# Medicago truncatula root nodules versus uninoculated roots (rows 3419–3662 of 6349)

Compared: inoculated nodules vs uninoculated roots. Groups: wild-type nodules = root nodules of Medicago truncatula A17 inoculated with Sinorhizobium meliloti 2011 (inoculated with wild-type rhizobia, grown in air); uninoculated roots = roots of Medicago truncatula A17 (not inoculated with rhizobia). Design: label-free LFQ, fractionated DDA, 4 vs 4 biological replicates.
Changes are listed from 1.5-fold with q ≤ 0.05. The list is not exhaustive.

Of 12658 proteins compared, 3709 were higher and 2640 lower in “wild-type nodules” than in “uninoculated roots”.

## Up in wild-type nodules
gene or accession,accession,protein,factor,q
11423171,G7I4B9,Putative rhomboid protease,2.4x,0.002
25491786,A0A072UJM2,Calcium-dependent lipid-binding (CaLB domain) family protein,2.4x,8e-05
25493851,A0A072UQM8,HNH endonuclease domain protein,2.4x,0.007
11440290,B7FHS3,DnaJ heat shock family protein,2.4x,0.0007
MTR_4g126270,A0A072US90,"Receptor-like Serine/Threonine-kinase ALE2-like protein, putative",2.4x,0.0009
25489497,A0A072UZK2,Uncharacterized protein,2.4x,0.01
11435294,G7KUL8,"NEFA-interacting nuclear protein NIP30, putative",2.4x,0.04
MTR_4g133600,G7JLQ8,Calcium-binding protein,2.4x,5e-05
25491015,A0A072UYD0,Translocon at the inner envelope membrane ofs 110 protein,2.4x,0.001
11435265,G7L4W6,Glycosyltransferase,2.4x,0.0005
G7LAX7,G7LAX7,Transmembrane protein,2.4x,0.002
11432905,G7KCS1,"Ubiquitin-associated/TS-N domain protein, putative",2.4x,0.0005
11426310,G7KAR2,"CAP, cysteine-rich secretory protein, antigen 5",2.4x,0.0003
MTR_7g074090,A0A072UBT7,"Transmembrane protein, putative",2.4x,0.0004
11416034,G7K8E9,Potyviral capsid protein interacting protein,2.4x,0.008
A0A072V662,A0A072V662,Cytochrome P450 family ent-kaurenoic acid oxidase,2.4x,6e-05
A0A072U4V5,A0A072U4V5,RNA-binding (RRM/RBD/RNP motif) family protein,2.4x,0.0003
25495705,A0A072U8L1,Putative HAUS augmin-like complex subunit 6,2.4x,0.0001
25497360,A0A072UM30,Eukaryotic peptide chain release factor subunit 1-3,2.4x,5e-05
G7KZ72,G7KZ72,Mediator of RNA polymerase II transcription subunit 33A,2.4x,0.0008
MTR_0036s0010,A0A072TIC0,"Octicosapeptide/phox/Be.1 domain kinase, putative",2.4x,0.05
G7LC15,G7LC15,Putative thiosulfate sulfurtransferase,2.4x,0.008
25493973,A0A072US37,Endoribonuclease dicer-like protein,2.3x,7e-05
25494333,A0A072UUE3,DEAD-box ATP-dependent RNA helicase,2.3x,0.0002
11440318,G7KUS5,Glucose-6-phosphate 1-dehydrogenase,2.3x,0.003
G7K6N6,G7K6N6,Putative nucleotide-binding alpha-beta plait domain-containing protein,2.3x,1e-05
A0A072VQQ2,A0A072VQQ2,"Transmembrane protein, putative",2.3x,0.0001
25485210,A0A072W0T1,XS domain protein,2.3x,0.0004
25492457,A0A072UKW9,"RNA ligase, putative",2.3x,3e-05
25488257,A0A072V720,Ankyrin repeat plant-like protein,2.3x,0.0002
A0A072VNK8,A0A072VNK8,"Transcription factor jumonji (JmjC) domain protein, putative",2.3x,0.0004
25486732,A0A072V7D3,Choline/ethanolamine kinase,2.3x,3e-05
25496406,A0A072U8U5,GRAS family transcription factor,2.3x,0.0002
A0A072VZ02,A0A072VZ02,E3 ubiquitin ligase-like protein,2.3x,0.003
11427981,G7KZW8,Aldose 1-epimerase,2.3x,0.0003
11430531,G7I4V2,COP1-interacting-like protein,2.3x,6e-05
25483823,A0A072VK74,Cell division FtsZ-like protein,2.3x,0.007
G7K9F9,G7K9F9,Extra-large GTP-binding protein,2.3x,0.0007
G7LFP2,G7LFP2,Fatty acid amide hydrolase-like protein,2.3x,0.04
25482881,A0A072VH94,DNA topoisomerase I,2.3x,4e-05
GS2,Q84UC1,Glutamine synthetase,2.3x,0.0003
11408110,G7L8Y9,LRR extensin-like protein,2.3x,0.0008
25500514,B7FJV9,Heme oxygenase 1 protein,2.3x,0.0003
MTR_0042s0190,A0A072TJP6,Benzyl alcohol O-benzoyltransferase,2.3x,0.004
25501282,A0A072TRZ8,"Plant/T23E23-13 protein, putative",2.3x,0.008
11412510,Q2HWC2,40S ribosomal protein S28-1,2.3x,0.0004
CRE1,G7LCC3,Histidine kinase CRE1,2.3x,5e-05
11410130,G7LAH3,Endoglucanase,2.3x,0.0003
G7ISN7,G7ISN7,Myb-like transcription factor family protein,2.3x,0.005
11441232,G7JE64,"Clathrin assembly plant-like protein, putative",2.3x,0.001
11427549,G7J619,Putative nucleotide-binding alpha-beta plait domain-containing protein,2.3x,0.0001
11406805,G7IJA2,"Putative nucleotide-binding alpha-beta plait domain, RNPS1, RNA recognition",2.3x,0.0007
11436794,G7KX94,Putative transcription factor C2H2 family,2.3x,8e-05
11408152,G7L6L7,CAAX prenyl protease,2.3x,2e-05
11417046,G7IHF5,"Capsanthin/capsorubin synthase, chromoplast protein",2.3x,0.0006
11407972,G7I6W8,EF-hand protein,2.3x,0.003
25479564,A0A072TVD1,Cellulose synthase-like protein,2.3x,0.0006
11425070,G7I4V5,Putative EEIG1/EHBP1 domain-containing protein,2.3x,0.002
25482180,A0A072VFF9,Peptide N-acetyl-beta-D-glucosaminyl asparaginase amidase A,2.3x,0.02
25488847,A0A072V5N2,Methyltransferase,2.3x,0.0001
11429212,G7INP0,"Plastid developmental protein DAG, putative",2.3x,0.0007
25487927,A0A072VC01,Myb/SANT-like DNA-binding domain protein,2.3x,0.0003
MTR_6g033660,A0A072U8K5,Glycosyltransferase,2.3x,0.0003
11419878,A0A072TWQ4,Eukaryotic translation initiation factor 4G-like protein,2.3x,8e-05
25488602,A0A072V4A1,DCD (Development and cell death) domain protein,2.3x,0.0005
G7J354,G7J354,Putative coilin,2.3x,0.0003
A0A072UKL1,A0A072UKL1,Putative transcription factor bHLH family,2.3x,0.0005
11411187,G7K5M5,"TPX2 (Targeting protein for Xklp2) family protein, putative",2.3x,0.03
25493763,A0A072UR73,Inositol-tetrakisphosphate 1-kinase,2.3x,0.002
A0A072U311,A0A072U311,M50 family peptidase,2.3x,0.003
A0A072V249,A0A072V249,TRAF-type zinc finger protein,2.2x,0.002
25500537,A0A072TMN9,Plant/MDC16-11 protein,2.2x,0.008
11410928,G7K6N4,Putative triacylglycerol lipase,2.2x,0.0001
11441757,B7FGS1,Hydroxyproline-rich glycoprotein family protein,2.2x,0.008
25499275,A0A072U2M3,Nucleolar RNA-binding Nop10p-like protein,2.2x,0.005
11421404,G7I6F2,Putative mitochondrial carrier protein,2.2x,0.0001
A0A072VDE7,A0A072VDE7,Golgi SNAP receptor complex member 1,2.2x,0.0001
25485227,A0A072VQH5,"Putative RNA methyltransferase, nucleic acid-binding, alpha/beta knot methyltransferase",2.2x,0.002
G7JHD0,G7JHD0,Glucose-1-phosphate adenylyltransferase,2.2x,0.004
25493059,I3SYD0,28 kDa heat-and acid-stable phosphoprotein-like protein,2.2x,0.006
25486617,B7FGQ9,DUF538 family protein,2.2x,0.009

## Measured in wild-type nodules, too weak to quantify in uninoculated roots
id,name,matched species,replicates detected
mtgA,Putative monofunctional biosynthetic peptidoglycan transglycosylase transmembrane protein,Sinorhizobium meliloti,4/4
ID:35968754,Conserved hypothetical signal peptide protein,Sinorhizobium meliloti,4/4
ID:35968916,hypothetical protein,Sinorhizobium meliloti,4/4
ID:35966981,hypothetical protein,Sinorhizobium meliloti,4/4
MTR_7g063420,Nodule Cysteine-Rich (NCR) secreted peptide,Medicago truncatula,4/4
gtrB,"Transcriptional regulator,GntR family",Sinorhizobium meliloti,4/4
ID:35968392,hypothetical protein,Sinorhizobium meliloti,4/4
ID:35965278,"Altronate hydrolase,UxaA family",Sinorhizobium meliloti,4/4
clpS2,Putative ATP-dependent Clp protease adapter protein clpS2,Sinorhizobium meliloti,4/4
tlpA,Putative thiol:disulfide interchange redox-active center transmembrane protein,Sinorhizobium meliloti,4/4
ID:35966888,Putative O-acetylhomoserine sulfhydrylase,Sinorhizobium meliloti,4/4
ID:35968955,"Putative amino acid or peptide ABC transporter,periplasmic solute-binding component",Sinorhizobium meliloti,4/4
ID:35966343,putative transcriptional regulator,Sinorhizobium meliloti,4/4
G7JSS9,Protein transporter,Medicago truncatula,4/4
iolR,Putative transcriptional repressor of myo-inositol transport and catabolism genes,Sinorhizobium meliloti,4/4
ispDF,"2-C-methyl-D-erythritol 4-phosphate cytidylyltransferase / 2C-methyl-D-erythritol 2,4-cyclodiphosphate synthase",Sinorhizobium meliloti,4/4
purU2,putative formyltetrahydrofolate deformylase,Sinorhizobium meliloti,4/4
11442268,Putative transcription factor TIFY family,Medicago truncatula,4/4
ID:35968905,putative transmembrane protein,Sinorhizobium meliloti,4/4
pdxA1,putative pyridoxal phosphate biosynthetic protein,Sinorhizobium meliloti,4/4
lpsE,lipopolysaccharide core biosynthesis glycosyl transferase,Sinorhizobium meliloti,4/4
ID:35936405,Hypothetical protein,Sinorhizobium meliloti,4/4
ID:35968042,Putative exodeoxyribonuclease V,Sinorhizobium meliloti,4/4
ID:35936401,Hypothetical protein,Sinorhizobium meliloti,4/4
25491849,Endoglucanase,Medicago truncatula,4/4
kamA,"Lysine 2,3-aminomutase",Sinorhizobium meliloti,4/4
ID:35966430,Putative acyl-CoA synthase,Sinorhizobium meliloti,4/4
ID:35965995,Aspartate aminotransferase,Sinorhizobium meliloti,4/4
ubiA,putative 4-hydroxybenzoate octaprenyltransferase transmembrane protein,Sinorhizobium meliloti,4/4
ID:35968906,putative transcription regulator protein,Sinorhizobium meliloti,4/4
modA,Putative molybdate-binding periplasmic ABC transporter,Sinorhizobium meliloti,4/4
ID:35966770,hypothetical protein,Sinorhizobium meliloti,4/4
minD,Putative cell division inhibitor,Sinorhizobium meliloti,4/4
eryC,Putative D-erythrulose-1-phosphate dehydrogenase,Sinorhizobium meliloti,4/4
ugpB,putative ABC transporter periplasmic glycerol-3-phosphate-binding protein precursor,Sinorhizobium meliloti,4/4
ID:35968219,"Putative polyol ABC transporter,ATP-binding component",Sinorhizobium meliloti,4/4
ID:35938082,Putative sugar uptake ABC transporter periplasmic solute-binding protein precursor,Sinorhizobium meliloti,4/4
ID:35967317,N-acetyltransferase,Sinorhizobium meliloti,4/4
bhbA,Methylmalonyl-CoA mutase,Sinorhizobium meliloti,4/4
ID:35966319,putative transmembrane protein,Sinorhizobium meliloti,4/4
ID:35936651,Putative two-component response regulator,Sinorhizobium meliloti,4/4
MTR_6g006240,Nodule Cysteine-Rich (NCR) secreted peptide,Medicago truncatula,4/4
ID:35937800,hypothetical protein,Sinorhizobium meliloti,4/4
ID:35965558,Hypothetical protein,Sinorhizobium meliloti,4/4
cls,Putative cardiolipin synthetase transmembrane protein,Sinorhizobium meliloti,4/4
ID:35921716,hypothetical protein,Sinorhizobium meliloti,4/4
ID:35934728,putative sugar transferase protein,Sinorhizobium meliloti,4/4
25500037,Auxin efflux carrier family protein,Medicago truncatula,4/4
ID:35966380,hypothetical protein,Sinorhizobium meliloti,4/4
ID:35937398,hypothetical protein,Sinorhizobium meliloti,4/4
ID:35967960,Hypothetical protein,Sinorhizobium meliloti,4/4
ilvG,Putative acetolactate synthase isozyme II large subunit,Sinorhizobium meliloti,4/4
ID:35919759,Thiolase,Sinorhizobium meliloti,4/4
ID:35973385,Hypothetical protein,Sinorhizobium meliloti,4/4
ID:35917217,hypothetical protein,Sinorhizobium meliloti,4/4
ID:35967101,putative transmembrane protein,Sinorhizobium meliloti,4/4
ID:35934381,conserved protein of unknown function,Sinorhizobium meliloti,4/4
gloB,Putative hydroxyacylglutathione hydrolase (glyoxalase II) (GLX II) protein,Sinorhizobium meliloti,4/4
ID:35966838,Hypothetical protein,Sinorhizobium meliloti,4/4
kpsF1,Arabinose-5-phosphate isomerase,Sinorhizobium meliloti,4/4
A0A072TNT5,Protein DETOXIFICATION,Medicago truncatula,4/4
ID:35935437,Succinate-semialdehyde dehydrogenase,Sinorhizobium meliloti,4/4
G7KA22,Putative SLC26A/SulP transporter,Medicago truncatula,4/4
MTR_2g087830,Uncharacterized protein,Medicago truncatula,4/4
rrmJ,Ribosomal RNA large subunit methyltransferase J,Sinorhizobium meliloti,4/4
ID:35965283,Putative zinc-type alcohol dehydrogenase,Sinorhizobium meliloti,4/4
ID:35965520,putative transcriptional regulator,Sinorhizobium meliloti,4/4
ID:35967235,hypothetical protein,Sinorhizobium meliloti,4/4
ID:35967168,hypothetical protein,Sinorhizobium meliloti,4/4
uppP,Putative undecaprenyl-diphosphatase,Sinorhizobium meliloti,4/4
ID:35936417,"ABC transporter,permease component",Sinorhizobium meliloti,4/4
afr,"1,5-anhydro-D-fructose reductase",Sinorhizobium meliloti,4/4
exsE,Putative ABC transporter protein consisting of fused ATP-binding and permease components,Sinorhizobium meliloti,4/4
ID:35935289,Inositol-phosphate phosphatase,Sinorhizobium meliloti,4/4
ID:35936449,"Putative amidohydrolase,similar to hippurate hydrolase",Sinorhizobium meliloti,4/4
ID:35965426,"ABC transporter,permease",Sinorhizobium meliloti,4/4
ID:35937099,Putative sugar uptake ABC transporter ATP-binding protein,Sinorhizobium meliloti,4/4
ID:35919743,"Transcriptional regulator,GntR family",Sinorhizobium meliloti,4/4
ID:35938000,"hypothetical protein,contains Tetratricopeptide repeat regions",Sinorhizobium meliloti,4/4
ID:35965966,Transcriptional regulator,Sinorhizobium meliloti,4/4
ID:35973356,Heat shock protein 15 (HSP15),Sinorhizobium meliloti,4/4
qxtA,Putative quinol oxidase subunit I transmembrane protein,Sinorhizobium meliloti,4/4

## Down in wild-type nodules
gene or accession,accession,protein name,factor,q
A0A072VLW3,A0A072VLW3,Serine/threonine-protein phosphatase,2.4x,1e-05
11410577,G7IBW3,Receptor-like kinase,2.4x,0.0002
11420295,G7IVB3,Hsp20/alpha crystallin family protein,2.4x,0.0004
11437370,G7KAG7,Putative L-ascorbate peroxidase,2.4x,0.003
11446851,Q45FF2,Pyridoxal 5-phosphate synthase subunit PDX1,2.4x,6e-05
G7IPP9,G7IPP9,Dihydroflavonol-4-reductase-like protein,2.4x,0.004
11434044,G7LIA2,Lipoxygenase,2.4x,0.003
11411331,G7J7V4,Cysteine-rich RLK (Receptor-like kinase) protein,2.4x,4e-05
11445807,G7IJ93,Cytochrome P450 family 71 protein,2.4x,0.0002
11445273,G7KYG2,Drug resistance transporter-like ABC domain protein,2.4x,0.001
11415038,Q2HW53,Ferredoxin-dependent glutamate synthase,2.4x,0.0003
A0A072UH65,A0A072UH65,Fatty acyl-CoA synthetase family protein,2.4x,8e-06
25495709,A0A072U700,"Putative amino acid transporter, transmembrane domain-containing protein",2.4x,0.0001
MTR_0288s0020,A0A072TFM0,Glycosyltransferase,2.4x,0.002
11440408,G7J2H9,Putative transcription factor MYB family,2.3x,0.01
CP,A0A072UTP9,Pro-cathepsin H,2.3x,0.0002
A0A072UFQ1,A0A072UFQ1,Serine/threonine-protein phosphatase,2.3x,0.0001
11406307,G7KE79,Cytochrome P450 family 71 protein,2.3x,0.004
G8A026,G8A026,Calcium ion-binding protein,2.3x,0.0001
11413494,G7JXT3,1-aminocyclopropane-1-carboxylate oxidase,2.3x,0.001
11407177,B7FKB0,ADP-ribosylation factor GTPase-activating AGD12-like protein,2.3x,0.0005
25485544,A0A072VR59,MFS transporter,2.3x,0.01
11445536,B7FJK3,Chalcone-flavonone isomerase family protein,2.3x,0.0003
11416438,G7ITF9,"Putative small GTPase superfamily, P-loop containing nucleoside triphosphate hydrolase",2.3x,0.0001
11433363,G7K7K0,LysM-domain receptor-like kinase,2.3x,4e-05
11419138,G7J524,Argininosuccinate synthase,2.3x,0.0002
G7IKW2,G7IKW2,3-hydroxyisobutyrate dehydrogenase,2.3x,5e-05
25493992,G8A053,Putative nepenthesin,2.3x,1e-05
MTR_7g112615,A0A072U5U0,Epoxide hydrolase,2.3x,0.0005
25480902,A0A072TGI1,Plastocyanin-like domain protein,2.3x,0.0005
MTR_8g089342,A0A072TV27,Cationic amino acid transporter,2.3x,0.001
G7ZWM6,G7ZWM6,Putative transmembrane protein TauE,2.3x,0.0004
11427470,G7KTF8,Putative tripeptidyl-peptidase II,2.3x,0.0004
11418037,G7IKJ7,Syntaxin of plants 122 protein,2.3x,3e-05
A0A072UZH3,A0A072UZH3,LRR receptor-like kinase,2.3x,0.0002
G7LE75,G7LE75,Outer arm dynein light chain 1,2.3x,0.0002
G7JPY4,G7JPY4,Delta-1-pyrroline-5-carboxylate dehydrogenase,2.3x,0.0001
25493663,A0A072UPE3,Putative transcription factor C2H2 family,2.3x,0.0007
A0A072V0F5,A0A072V0F5,PRR response regulator,2.3x,0.02
G7LF46,G7LF46,Disease resistance protein (TIR-NBS-LRR class),2.3x,0.01
MTR_1g088190,G7IEL4,Endoglucanase,2.3x,0.004
A0A072VBZ7,A0A072VBZ7,Putative Two pore calcium channel protein,2.3x,7e-05
25489690,A0A072V0V9,DPP6 amino-terminal domain protein,2.3x,8e-05
11426730,G7LBP1,Alpha/beta fold hydrolase,2.3x,0.02
11409087,G7J059,Glucuronoxylan 4-O-methyltransferase,2.3x,0.005
11446052,G7I6D7,Plant/F18G18-200 protein,2.3x,0.002
11425555,G7JC64,Amino acid permease,2.3x,0.002
MTR_8g013600,G7LFU9,Receptor-like serine/threonine-protein kinase,2.3x,0.003
11443966,G7LF83,Annexin D8,2.3x,0.0004
25487888,A0A072VMU6,Kinase 1B,2.3x,0.03
25493802,A0A072V1D7,Calmodulin-domain kinase CDPK protein,2.3x,3e-05
G7JPU2,G7JPU2,Putative dual-specificity kinase TKL-Pl-4 family,2.3x,5e-05
A0A072TN70,A0A072TN70,NAD(P)-binding rossmann-fold protein,2.3x,0.0002
11412177,G7K9L2,NBS-LRR resistance protein,2.3x,5e-05
25496189,A0A072U870,Glycosyltransferase,2.3x,7e-05
25499467,A0A072U3C0,Harpin-induced-like protein,2.3x,0.01
MTR_4g022610,G7JVN9,Putative sterol 3-beta-glucosyltransferase,2.3x,0.01
11420167,G7KP81,Carboxylesterase-like protein,2.3x,0.002
G7IRQ5,G7IRQ5,Serine/Threonine kinase family protein,2.3x,0.0003
25500629,A0A072TYF3,"D-arabinono-1,4-lactone oxidase-like protein",2.3x,0.01
MTR_3g062590,G7IV56,LRR receptor-like kinase,2.3x,7e-05
25502359,A0A072TP38,"2,4-dienoyl-CoA reductase",2.3x,0.0009
25479840,A0A072TJY6,2OG-Fe(II) oxygenase family oxidoreductase,2.3x,0.0002
11445112,G7JNM9,IQ calmodulin-binding motif protein,2.3x,0.0003
A0A072UFG3,A0A072UFG3,GDSL-like lipase/acylhydrolase,2.3x,0.0003
11426473,G7KGD8,Putative prolyl oligopeptidase,2.3x,0.0002
A0A072VQC0,A0A072VQC0,"Putative small GTPase superfamily, P-loop containing nucleoside triphosphate hydrolase",2.3x,8e-05
MTR_7g087490,G7L2P9,"Transmembrane protein, putative",2.3x,0.0002
25497805,A0A072TXV1,Nodulin-like/MFS transporter,2.3x,9e-05
MTR_3g437740,A0A072UWJ0,Nudix hydrolase-like protein,2.3x,8e-05
25501536,A0A072TRX1,LRR receptor-like kinase,2.3x,0.001
G7J3S0,G7J3S0,Putative TLDc domain-containing protein,2.3x,0.01
25494185,A0A072V2W0,Stress responsive A/B barrel domain protein,2.3x,4e-05
MTR_1g103810,A0A072W0T5,Photosystem II Pbs27 protein,2.3x,0.003
11426343,G7JIZ7,Lipid transfer protein,2.3x,0.02
G7IPP5,G7IPP5,Dihydroflavonol-4-reductase-like protein,2.3x,4e-05
G7JK55,G7JK55,"Elongation factor G, chloroplastic",2.3x,0.0001
11416430,G7JV43,"Fructose-1,6-bisphosphatase",2.3x,0.0004
G7IB87,G7IB87,Calcineurin B-like protein 4-1,2.3x,0.001
A0A072V710,A0A072V710,"Glucan endo-1,3-beta-glucosidase",2.3x,0.009
25499585,A0A072U3T1,Flavin-containing monooxygenase,2.3x,0.001